Zymomonas mobilis ZMO0293, Sugar transporter

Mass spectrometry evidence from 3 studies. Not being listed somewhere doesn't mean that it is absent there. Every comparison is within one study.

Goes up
- Zymomonas mobilis ZM4 cells grown in rich medium with glucose | aerobic vs anaerobic growth, rich medium, growth phase | 1.7× (n=3)
- anaerobic minimal-medium cultures of Zymomonas mobilis ZM4 grown on glucose | 6 h vs first sample during ammonium-limited shift to N2 fixation | 1.6× (n=3)
- Zymomonas mobilis ZM4 cultures grown anaerobically | 100% hydrolysate vs minimal medium | 19× (n=3)

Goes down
- Zymomonas mobilis ZM4 cultures grown anaerobically | 25% hydrolysate vs minimal medium | 3.4× (n=3)